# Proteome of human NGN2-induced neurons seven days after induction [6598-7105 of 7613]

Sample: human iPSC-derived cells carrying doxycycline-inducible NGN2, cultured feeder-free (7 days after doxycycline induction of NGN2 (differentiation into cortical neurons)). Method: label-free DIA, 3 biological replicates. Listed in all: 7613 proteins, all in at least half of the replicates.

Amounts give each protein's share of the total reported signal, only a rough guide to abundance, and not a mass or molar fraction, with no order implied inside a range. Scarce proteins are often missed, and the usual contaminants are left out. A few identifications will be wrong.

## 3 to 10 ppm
* ABHD17C
* ACAD11
* ACD
* ACTR6
* ADCY2
* ADGRB1
* ADGRL1
* AEBP1
* AMACR
* AMN1
* ANXA4
* ASPM
* ATP11B
* ATP2A1
* B3GALNT1
* BBX
* BTBD9
* C1GALT1
* CACNA1B
* CALB2
* CALCOCO1
* CAPN10
* CARMIL3
* CBX2
* CCER2
* CCNT1
* CD82
* CEP43
* CFAP418
* CHMP4A
* CHURC1
* CLMP
* CNNM4
* COQ3
* CPEB3
* CPS1
* CYP2U1
* DCAF10
* DCUN1D4
* DENND1A
* DEPDC5
* DHX34
* DIS3L
* DSN1
* DXO
* DYNC2I1
* EIF4E3
* ELF2
* EPB41L4B
* EPHA7
* ERF
* EXT1
* EYA1
* F11R
* FAM221A
* FAM222B
* FASTKD3
* FTSJ1
* GABBR2
* GNAL
* GPR108
* GRK3
* GTDC1
* GTF2H3
* GTF2H4
* GXYLT1
* HDAC5
* HELLS
* HMGN1
* HPS3
* HSPBAP1
* IBTK
* ICAM3
* IDUA
* IFFO1
* IFT56
* KAT2A
* KCNB2
* KCNT2
* KCTD10
* KCTD16
* KDM6B
* KLHL29
* KLHL4
* KMT2B
* LGALS8
* LGR4
* LMO4
* LRIG1
* MAP3K12
* MAPK8IP1
* MCUB
* MED31
* METRNL
* MFSD5
* MGAT1
* MON1A
* MPND
* MTERF3
* MTHFS
* NAV3
* NCOA6
* NEUROG2
* NOL8
* NOM1
* NOTCH2
* NRK
* NSMCE1
* NTM
* NUDT15
* NUP42
* NXPH4
* NYAP1
* OBSL1
* OTUD5
* OTUD7A
* OTUD7B
* P2RX4
* PABIR1
* PABPC5
* PANK1
* PAPSS2
* PCDHA12
* PDCD2
* PDSS2
* PDZD4
* PIGL
* PIPOX
* PLD2
* PNMA8C
* POLD3
* POMT2
* PPP2R5A
* PRAG1
* PRIM2
* PROSER1
* PTCD2
* PTMA
* PTPRZ1
* PXMP4
* QKI
* RELN
* RGP1
* RGS12
* RGS6
* RHBDD1
* RLF
* RMDN2
* RNF114
* RNF138
* RNF146
* RNPC3
* RPS6KC1
* SARAF
* SCAMP4
* SENP7
* SFN
* SGPP1
* SHARPIN
* SINHCAF
* SLC43A2
* SLC4A2
* SMIM8
* SP4
* STARD10
* STK35
* STRADA
* SYT13
* SZRD1
* TADA3
* TAF10
* TAF12
* TANK
* TBC1D25
* TERF1
* TFDP1
* TMEM120A
* TMEM126B
* TMUB2
* TNK2
* TPBGL
* TRAPPC2/TRAPPC2B
* TRMT10A
* TRO
* TRPM4
* TSPAN4
* TTBK1
* TTC14
* TUSC1
* UBE3D
* UQCC3
* USP25
* VEZF1
* VRK2
* WWOX
* ZBTB21
* ZC3H11B
* ZC3H8
* ZDHHC5
* ZFYVE19
* ZIC5
* ZNF268
* ZNF445
* ZNF627
* ZNF644
* ZNF708

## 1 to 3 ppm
* ABCC4
* ADCY6
* ADCY8
* ADGRG2
* ADNP2
* AKAP11
* AMOTL1
* ANKRD16
* ANKRD44
* ANKRD49
* APOBEC3F
* APPBP2
* ARG1
* ASAP2
* ASB1
* ASDURF
* ATF6B
* ATG14
* ATP9B
* ATXN1L
* B4GALT5
* BANP
* BEND4
* BEND5
* BNIP2
* BST2
* BUD23
* C1orf52
* C3orf38
* CACHD1
* CACNA1E
* CACTIN
* CALCOCO2
* CASC3
* CASP2
* CCDC120
* CCDC136
* CCDC177
* CCDC186
* CCDC28B
* CCDC88C
* CDC26
* CDC42EP3
* CDH6
* CENPA
* CEP112
* CEP57
* CETN3
* CFAP410
* CGNL1
* CHKB
* CHRD
* CHST14
* CLASRP
* CLEC16A
* CLK4
* CNKSR2
* CNOT4
* CRCP
* CRYBG3
* CRYM
* CSNK1G1
* CUSTOS
* CYP4V2
* CYP4X1
* DAPK3
* DEF8
* DENND4A
* DENND5B
* DGKQ
* DHX33
* DIRAS2
* DMD
* DMTF1
* DNAAF9
* DNAJC1
* DNER
* DNPH1
* DPF1
* DZIP3
* E2F4
* EFCAB7
* EPHA1
* ERVK3-1
* FAIM
* FAM118A
* FAM131B
* FAM167A
* FANCI
* FAT1
* FBLN1
* FGF12
* FGFR1
* FGFR1OP2
* FKBP7
* FNIP2
* FRMD5
* FSAF1
* FURIN
* GABPB1
* GALNT13
* GAREM2
* GCHFR
* GEMIN7
* GID4
* GMEB2
* GPX8
* GSDMD
* HAUS2
* HAUS4
* HMG20B
* HMGN5
* IFT70A
* IFT80
* IFT88
* IGDCC3
* IGSF1
* INSIG1
* INSM1
* ITFG2
* ITGB5
* KANSL1
* KAT14
* KAT2B
* KCNH2
* KCNQ2
* KCTD7
* KCTD9
* KDELR2
* KDM6A
* KLF12
* KLF16
* KLF3
* KLHDC8B
* KLHL3
* LARP6
* LATS1
* LIMD1
* LRRC24
* LRRC28
* LTV1
* LZTS1
* MALSU1
* MAP3K1
* MAP7D2
* MARF1
* MGAT4B
* MKLN1
* MKNK1
* MKNK2
* MLLT10
* MNAT1
* MOCS2
* MPDZ
* MPP1
* MRGBP
* MRTFB
* MSL1
* MTHFD2L
* MTM1
* MXRA7
* MYO5B
* MYO7A
* NADK
* NCKAP5L
* NDOR1
* NECTIN3
* NEDD4
* NFKBIB
* NICN1
* NOCT
* NOL12
* NSMCE2
* NUS1
* OGDHL
* OPHN1
* P3H3
* PASK
* PAWR
* PAX2
* PCDHA11
* PCDHGC4
* PCNX3
* PDE10A
* PDLIM3
* PDLIM7
* PDZRN3
* PGAP6
* PIAS4
* PIK3R3
* PINX1
* PLAAT3
* PLTP
* POLA1
* POLA2
* POLI
* POLR2M
* PPP1R12B
* PPP1R16A
* PPP1R1B
* PPP1R3F
* PPP2R2B
* PPP4R3B
* PRMT9
* PRR14L
* RASSF4
* RASSF8
* RCBTB2
* REL
* RGS7
* RIOK2
* RNF130
* RNF149
* RPP25L
* RTTN
* S100A9
* SBK1
* SCUBE3
* SDCCAG8
* SEMA5A
* SEMA6A
* SENP2
* SERPINE2
* SESN3
* SETD1B
* SF3B4
* SHROOM3
* SLC17A7
* SLC19A1
* SLC20A1
* SLC23A2
* SLC25A38
* SLC33A1
* SLC39A7
* SLC44A5
* SLC7A6OS
* SLITRK5
* SMYD4
* SNAP23
* SNPH
* SOAT1
* SPC24
* SPECC1
* SPIN3
* SPTBN4
* SRRM3
* SSH1
* STK10
* STK11
* STXBP4
* SUCO
* SULT1A1
* SYBU
* SYT3
* SZT2
* TASOR2
* TEX2
* TIMP2
* TMBIM6
* TMEM147
* TMEM185B
* TMEM200A
* TMEM59L
* TMTC2
* TOP3A
* TRAK2
* TREX1
* TRIM11
* TRIM41
* TRIM66
* TRIM67
* TRPM7
* TSC22D3
* TTC3
* TTF1
* TTF2
* TTLL1
* TUBGCP6
* TULP4
* TUT1
* TYW1
* UBE2J2
* UHRF1
* USP20
* UTP23
* VPS13B
* VWA5B2
* WDR17
* WDR35
* WRAP53
* XKR6
* YRDC
* ZFHX3
* ZFP91
* ZFYVE21
* ZNF264
* ZNF280D
* ZNF324
* ZNF521
* ZNF98/ZNF492
* ZNHIT6
* ZSCAN26